Zea mays LOC100283907 Ribosomal protein

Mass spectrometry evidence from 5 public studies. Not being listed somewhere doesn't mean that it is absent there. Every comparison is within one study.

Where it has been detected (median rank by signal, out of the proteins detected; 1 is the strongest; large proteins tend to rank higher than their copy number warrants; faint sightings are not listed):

- leaf (Zea mays with Bipolaris maydis) [rank 200 of 680 (1 study)]
- leaf [rank 490 of 1500 (3 studies, 250 to 600)]

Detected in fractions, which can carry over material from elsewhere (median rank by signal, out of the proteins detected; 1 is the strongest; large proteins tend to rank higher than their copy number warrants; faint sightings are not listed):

- leaf, depleted of abundant proteins [rank 210 of 2100 (1 study)]

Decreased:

- leaves of popcorn inbred line P2 (high nitrogen use efficiency) at V6 stage | low nitrogen (10% N) vs high nitrogen (100% N) | 1.9-fold (n=3)
- leaves of popcorn inbred line L80 (low nitrogen use efficiency) at V6 stage | low nitrogen (10% N) vs high nitrogen (100% N) | 2-fold (n=3)
- RuBisCO-depleted leaf extracts of maize inbred B73 | drought (10 days) vs well-watered, in inbred B73 | 1.9-fold (n=3)
- leaves of popcorn maize seedlings of the osmotic-sensitive inbred line 1877-3 | PEG osmotic stress vs control in sensitive line | 2.5-fold (n=3)